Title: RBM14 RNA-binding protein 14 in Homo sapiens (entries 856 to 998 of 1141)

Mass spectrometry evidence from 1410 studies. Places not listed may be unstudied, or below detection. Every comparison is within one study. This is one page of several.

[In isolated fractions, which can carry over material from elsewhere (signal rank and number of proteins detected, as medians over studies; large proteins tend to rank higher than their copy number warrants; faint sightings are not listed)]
  EBV B lymphoblastoid cells, cell surface | #440 of 2700 (1 study)
  brain, sarkosyl-insoluble fraction | #420 of 2500 (1 study)
  KE-37 cells, centrosomes | #470 of 3000 (1 study)
  angular gyrus, sarkosyl-insoluble fraction | #750 of 7500 (1 study)
  kidney organoids, cellular fraction | #560 of 4100 (1 study)
  HEK293 cells, nucleoplasm | #540 of 3700 (2 studies, 110 to 970)
  BEL-1 cells, cell surface | #430 of 2300 (1 study)
  iPSC-derived cardiac fibroblast matrix, decellularized extracellular matrix | #680 of 5700 (1 study)
  16HBE14o- cells, microvesicles | #580 of 3800 (1 study)
  HEK293T cells, microsomes | #770 of 6400 (1 study)
  glioblastoma cells, mitochondria-associated membranes | #840 of 7500 (1 study)
  SK-BR-3 cells, membranes | #500 of 2500 (1 study)
  BV-173 cells, cell surface | #510 of 2500 (1 study)
  LAPC-4 cells, extracellular vesicles | #780 of 5600 (1 study)
  KOPN-8 cells, cell surface | #490 of 2100 (1 study)
  liver, RIPA-insoluble fraction | #420 of 1600 (1 study)
  virions (Zaire ebolavirus with Homo sapiens) | #630 of 3300 (1 study)
  AMO-1 cells, cell surface | #600 of 3000 (2 studies, 250 to 950)
  SUP-B15 cells, cell surface | #530 of 2300 (1 study)
  kidney tubulointerstitium, extracellular matrix-enriched fraction | #450 of 1500 (1 study)
  HCT116 cells, cytoplasm | #660 of 3200 (1 study)
  retina, RIPA buffer extract | #810 of 4600 (1 study)
  NGP cells, plasma membrane | #890 of 5500 (1 study)
  iPSC-derived cortical neurons, insoluble fraction | #710 of 3200 (1 study)
  A549 cells, early endosomes (Homo sapiens with Influenza A virus) | #1100 of 7400 (1 study)
  HCT116 cells, mitochondria | #660 of 2700 (1 study)
  HD-MB03 cells, nucleus | #590 of 2200 (1 study)
  REH cells, cell surface | #650 of 2300 (1 study)
  BLaER1 cells, chromatin | #950 of 4800 (1 study)
  NCCIT cells, membranes | #810 of 3400 (1 study)
  iPSC-derived motor neurons, synaptosomes | #810 of 3300 (1 study)
  KG-1a cells, SMA-resistant membranes | #720 of 2700 (1 study)
  retina, lysis buffer extract | #940 of 4400 (1 study)
  HCT116 cells, membranes | #800 of 3100 (2 studies, 700 to 890)
  HEK293 cells, mitochondria | #1200 of 7000 (2 studies, 690 to 1700)
  pancreatic cancer cell lines, culture medium | #970 of 4100 (1 study)
  colorectal cancer cell lines, culture medium | #1000 of 4100 (1 study)
  HBEC34-KT cells, culture medium | #1100 of 5000 (1 study)
  lung cancer cell lines, culture medium | #1100 of 4100 (1 study)
  cancer-associated fibroblasts, culture medium | #1100 of 4100 (1 study)
  hippocampus, lysis buffer extract | #1200 of 4300 (1 study)
  A549 cells, late endosomes (Homo sapiens with Influenza A virus) | #1600 of 7200 (1 study)
  engineered vascular tissue, soluble extract | #2100 of 8100 (1 study)

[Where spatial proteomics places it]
  nucleus | U2OS cells, liver, HEK293 cells, SGBS adipocytes, SGBS preadipocytes, THP-1 cells, iNeurons, HCT116 cells, CFBE41o- cells

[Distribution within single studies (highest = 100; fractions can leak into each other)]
  RS4;11 cells cell surface 100, EBV B lymphoblastoid cells cell surface 87, BEL-1 cells cell surface 66, SUP-B15 cells cell surface 63, down to TOM-1 cells cell surface 34
  induced pluripotent stem cells 100, HUVEC 25, iPSC-derived endothelial cells 25
  fractions of trophectoderm stem cells: whole 100
  stromal vascular fraction 100, white adipose tissue 69, adipocytes 42
  Panc 10.05 cells 100, SW1990 cells 91, HPAC cells 89, PANC-1 cells 60, down to AsPC-1 cells 45
  HEK293 cells 100, A549 cells 71, MCF7 cells 60, U2OS cells 60, down to RKO cells 10
  PANC-1 cells 100, PANC-1 and stellate cell co-culture 93, pancreatic stellate cells 23
  fractions of MDA-MB-231 cells: small extracellular vesicles 100, blebbisomes 44, large extracellular vesicles 35, motile vesicles 34

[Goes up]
  triple-negative breast tumor vs matched adjacent non-tumor tissue [surgically resected breast tissue from patients with triple-negative breast cancer]: 1.6× (n=9)
  cysteine vs untreated [human cultured cells]: 1.6× (n=3)
  Httex1 72Q vs Httex1 16Q [urea-soluble insoluble fraction of human HEK293 cells transfected with huntingtin exon 1 constructs]: 2× (n=3)
  Httex1 72Q-GFP vs GFP alone [urea-soluble insoluble fraction of human HEK293 cells transfected with huntingtin exon 1 constructs]: 1.8× (n=3)
  narciclasine (24 h) vs DMSO [human HMC3 microglial cells]: 1.5× (n=3)
  iPSC 201B7 vs parental dermal fibroblasts [human induced pluripotent stem cells 201B7 vs human dermal fibroblasts HDF1388 in culture]: 2.5× (n=3)
  JC polyomavirus infection (day 21) vs mock infection [small extracellular vesicles from the supernatant of human iPSC-derived astrocytes]: quantified only in JCPyV D21 (n=4)
  MYC-CCNT1 modRNA vs mock transfection, 48 h [human pluripotent stem cell-derived 2D cardiomyocytes]: 1.5×
  day 5 vs day 0 of doxycycline-induced NGN3 differentiation [human NGN3-inducible iPSC-derived neurons (NGN3m line) differentiated in culture]: 1.8× (n=3)
  day 7 of differentiation vs day 0 iPSCs [human Ff-I01 iPSCs differentiated into hepatocyte-like cells in 2D culture]: 1.8× (n=3)
  polyomavirus BK nephropathy vs stable graft function control [formalin-fixed paraffin-embedded kidney transplant biopsies from patients]: quantified only in BK nephropathy (n=5, technical repeats)
  hepatocellular carcinoma tumor vs adjacent non-tumor tissue [liver tissue from patients with hepatocellular carcinoma]: 1.7× (n=124)
  lymphocyte-rich hepatocellular carcinoma vs adjacent normal tissue [formalin-fixed paraffin-embedded liver tissue from patients with hepatocellular carcinoma]: 1.7× (n=13)
  hepatocellular carcinoma tumor vs adjacent non-tumorous liver [immune cell-depleted cell pellets (tumor, hepatocyte and stromal cells) from liver tissue of patients with hepatocellular carcinoma]: 1.7× (n=29)
  MALAT1 knockdown vs negative control [human LM3 hepatocellular carcinoma cells]: 1.6× (n=3)
  interleukin-4 (M2a polarisation) vs M-CSF-only control [surface proteins of human monocyte-derived macrophages differentiated in culture from CD14+ blood monocytes]: 2.7× (n=2)
  acinar cell carcinoma vs normal [formalin-fixed paraffin-embedded pancreas tissue from people]: 1.8× (n=9)
  pancreatoblastoma vs normal [formalin-fixed paraffin-embedded pancreas tissue from people]: 2.2× (n=9)
  synovial sarcoma vs undifferentiated pleomorphic sarcoma [formalin-fixed paraffin-embedded soft tissue sarcoma tumours from patients]: 1.7× (n=8)
  oxaliplatin vs untreated, both with OGT knockdown [human SW620 colorectal cancer cells]: 1.7× (n=3)
  TNF plus Smac mimetic plus IDN-6556 (3 h) vs untreated [culture supernatant of human U937 cells]: 2.1× (n=4)
  TNF plus Smac mimetic plus IDN-6556 (7 h) vs untreated [culture supernatant of human U937 cells]: 2.6× (n=4)
  IDN-6556 added to TNF plus Smac mimetic (7 h) [culture supernatant of human U937 cells]: 2.8× (n=4)

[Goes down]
  osteogenic induction for 14 days vs growth medium (day 0), mock control cells [human ASC/TERT1 adipose-derived mesenchymal stem cells carrying an empty vector]: 1.5× (n=3)
  EBV infection (14 days) vs uninfected [primary B cells isolated from human peripheral blood and cultured]: 1.4× (n=3)
  EBV infection (28 days) vs uninfected [primary B cells isolated from human peripheral blood and cultured]: 1.4× (n=3)
  TWS119 (7 µmol/L) vs DMSO [chronically stimulated human primary CD8+ T cells expanded in culture]: 1.7× (n=3)
  day 43 vs day 0 of differentiation [human cerebral organoids derived from stem cells]: 1.4× (n=4)
  day 70 vs day 0 of differentiation [human cerebral organoids derived from stem cells]: 1.6× (n=4)
  day 120 vs day 0 of differentiation [human cerebral organoids derived from stem cells]: 1.7× (n=4)
  cortical organoids (IDMA medium) vs undifferentiated iPSCs [10-week cortical organoids differentiated from human induced pluripotent stem cells vs human induced pluripotent stem cells (UCLiOO017-A-1 line)]: 1.5× (n=3)
  cortical organoids (BrainPhys medium) vs undifferentiated iPSCs [10-week cortical organoids differentiated from human induced pluripotent stem cells vs human induced pluripotent stem cells (UCLiOO017-A-1 line)]: 2.5× (n=3)
  30 days of differentiation vs undifferentiated stem cells [human neocortex-derived neuroepithelial stem cell cultures]: 1.9× (n=3)
  60 days of differentiation vs undifferentiated stem cells [human neocortex-derived neuroepithelial stem cell cultures]: 4.5× (n=3)
  90 days of differentiation vs undifferentiated stem cells [human neocortex-derived neuroepithelial stem cell cultures]: 4.5× (n=3)
  120 days of differentiation vs undifferentiated stem cells [human neocortex-derived neuroepithelial stem cell cultures]: 2.7× (n=2)
  Barrett's esophagus vs normal esophagus [esophageal biopsies from humans]: 8.2× (n=5)
  day 12 of hepatogenic differentiation vs day 0 undifferentiated [human induced pluripotent stem cells undergoing hepatogenic differentiation]: 2.1× (n=4)
  day 12 of HC3X differentiation vs day 0 undifferentiated [human induced pluripotent stem cells undergoing hepatogenic differentiation]: 2.3× (n=4)
  day 20 of HC3X differentiation vs day 0 undifferentiated [human induced pluripotent stem cells undergoing hepatogenic differentiation]: 2× (n=4)
  ionizing radiation-induced senescence vs proliferating cells [human hTERT RPE-1 retinal pigment epithelial cells]: 2.5× (n=4)
  poliovirus (3 h) vs mock [polysomes isolated from human Huh7 cells]: 7.4× (n=3)
  poliovirus (4 h) vs mock [polysomes isolated from human Huh7 cells]: 3.7× (n=3)
  Ngn2-induced neurons (18 days) vs hiPSCs [human hiPSC-derived Ngn2-induced neurons vs human hiPSCs]: 1.7× (n=2)
  day 4 vs day 0 of neuronal differentiation [H9 human embryonic stem cells differentiating into induced neurons by NGN2 induction]: 1.3× (n=2)
  day 6 vs day 0 of neuronal differentiation [H9 human embryonic stem cells differentiating into induced neurons by NGN2 induction]: 1.4× (n=2)
  9 days of differentiation vs undifferentiated iPSCs [human iPSC-derived NGN2-induced glial-free excitatory neurons (igNeurons) differentiated from iPSCs]: 1.5× (n=3)
  day 40 neurons vs undifferentiated iPSCs [human iPSC-derived NGN2-induced glial-free excitatory neurons (igNeurons) differentiated from iPSCs]: 3× (n=3)
  day 60 vs day 5 of maturation, wild type [human iPSC-derived cardiomyocytes]: 2.6× (n=3)
  iPSC-derived endothelial cells (day 21) vs undifferentiated iPSCs [human iPSC-derived endothelial cells vs human induced pluripotent stem cells]: 3.9× (n=3)
  day 21 of differentiation vs day 0 iPSCs [human Ff-I01 iPSCs differentiated into hepatocyte-like cells in 2D culture]: 1.5× (n=3)
  apical-out suspension culture vs Matrigel culture, both in differentiation medium for 6 days [human jejunal enteroids derived from adult stem cells]: 1.9× (n=4)
  heat shock (0 h recovery) vs mock shock [NP-40-soluble proteins of human K562 cells]: 1.9× (n=3)
  heat shock (1 h recovery) vs mock shock [NP-40-soluble proteins of human K562 cells]: 1.7× (n=3)
  heat shock (2 h recovery) vs mock shock [NP-40-soluble proteins of human K562 cells]: 1.6× (n=3)
  heat shock (3 h recovery) vs mock shock [NP-40-soluble proteins of human K562 cells]: 1.8× (n=3)
  ATP6V1E1 knockdown vs non-targeting control [lysosomes isolated by Lyso-IP from human K562 CRISPRi cells (total lysosomal extract)]: 1.5× (n=3)
  RUNX1 depletion vs control [RNA-crosslinked protein interphase (OOPS) from human KU812 cells]: 1.8× (n=3)
  fibrotic uninvolved airways vs non-fibrotic control airways [airway cells laser-microdissected from human lung tissue sections]: 1.7× (n=6)
  fibrotic honeycomb airways vs non-fibrotic control airways [airway cells laser-microdissected from human lung tissue sections]: 1.8× (n=6)
  long-term estrogen deprivation vs parental regular medium [human MCF7 breast cancer cells]: 1.5× (n=3)
  palbociclib (7 days) vs DMSO, in serum-containing medium [human MDA-MB-231 breast cancer cells]: 1.8× (n=2)
  palbociclib (7 days) vs DMSO, serum-free medium for the last 24 h [human MDA-MB-231 breast cancer cells]: 1.6× (n=3)
  day 18 vs day 0 of neuronal induction, 2D culture [human ReNcell neural stem cells differentiated into neurons]: 1.5× (n=2)
  palbociclib 6 days vs 2 days [human RPE1 cells arrested in G1 with palbociclib]: 1.4× (n=3)
  6 h recovery vs no recovery after 1.75 mM formaldehyde, wild type [DNA-cross-linked proteins purified (PxP) from human RPE1 cells]: 3.6× (n=3)
  6 h recovery vs no recovery after 1.75 mM formaldehyde, CSB knockout [DNA-cross-linked proteins purified (PxP) from human RPE1 cells]: 3.6× (n=3)
  reconditioning with whole blood vs decellularized [tissue-engineered human veins]: 1.3× (n=15)
  aging vs control [human WI-38 fibroblast cells]: 2.4×

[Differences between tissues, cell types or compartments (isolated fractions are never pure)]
  embryonal carcinoma cells vs foreskin fibroblasts [Homo sapiens]: 1.9× higher (n=3)
  primary adipocytes vs stromal vascular fraction [Homo sapiens]: 2.4× lower (n=7)
  cancer-associated fibroblasts vs cancer cell lines [Homo sapiens]: 1.5× lower (n=3)
  nucleus vs cytosol, resting cells [Homo sapiens CD4+ T cells]: 6.7× higher (n=3)
  isolated cerebral vessels vs bulk cortical tissue [cortical brain tissue of healthy adult humans]: 3.7× higher (n=4)
  nucleus vs cytoplasm in mock-infected cells [Homo sapiens cultured cells]: 120× higher (n=4)
  embryonic stem cells vs foreskin fibroblasts [Homo sapiens]: 1.6× higher (n=3)
  fibroblastic foci vs IPF alveoli [laser-capture microdissected formalin-fixed lung tissue from humans]: 1.9× lower (n=12)
  fibroblasts vs iPSCs [Homo sapiens]: 1.4× lower (n=3)
  foreskin fibroblasts vs H9 embryonic stem cells [Homo sapiens]: 1.4× lower (n=3)
  foreskin fibroblasts vs HS980 embryonic stem cells [Homo sapiens]: 1.5× lower (n=3)
  nuclear vs cytoplasmic fraction, mock-infected [Homo sapiens foreskin fibroblasts]: 95× higher (n=3)
  nuclear fraction vs cytoplasmic fraction [Homo sapiens HEK293F cells]: 82× higher (n=4)
  HUVECs vs iPSCs [Homo sapiens]: 3.7× lower (n=3)
  neurites vs somata, wild-type ZNF804A [Homo sapiens iPSC-derived cortical neurons]: 2.8× lower (n=5)
  MoVes vs small EVs [extracellular vesicles from human MDA-MB-231 breast cancer cells]: 2.8× lower (n=3)
  monocytes vs CD8+ T cells [Homo sapiens]: 1.7× lower (n=4)
  nucleus vs cytosol [human neural stem cells]: 2.3× higher (n=4)
  stroma vs tumor epithelium [Homo sapiens]: 2.7× lower (n=15)
  SCC-25 cells vs HSC-6 cells [Homo sapiens]: 1.5× lower (n=3)
  tumor cell compartment vs stroma compartment, primary tumor [Homo sapiens]: 8.2× higher (n=12)
  small extracellular vesicles vs cell lysate [human SW480 colorectal cancer cells]: quantified only in SW480 lysate (n=3)